NVIE_001500 (Uncharacterized protein) in Nitrososphaera viennensis

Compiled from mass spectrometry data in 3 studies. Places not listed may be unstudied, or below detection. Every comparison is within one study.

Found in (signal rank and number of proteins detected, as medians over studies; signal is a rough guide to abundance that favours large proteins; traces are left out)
- cultured cells  #140 of 1100 (2 studies, 120 to 160)

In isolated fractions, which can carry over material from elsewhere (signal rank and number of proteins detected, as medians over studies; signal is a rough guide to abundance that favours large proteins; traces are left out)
- cultured cells, membranes  #16 of 530 (1 study)

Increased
- 0.1 mM vs 2 mM inorganic carbon, with catalase, in Nitrososphaera viennensis strain EN76 cultures: 1.6x (n=9)
- 0 mM vs 0.25 mM inorganic carbon, with pyruvate, in Nitrososphaera viennensis strain EN76 cultures: 1.5x (n=5)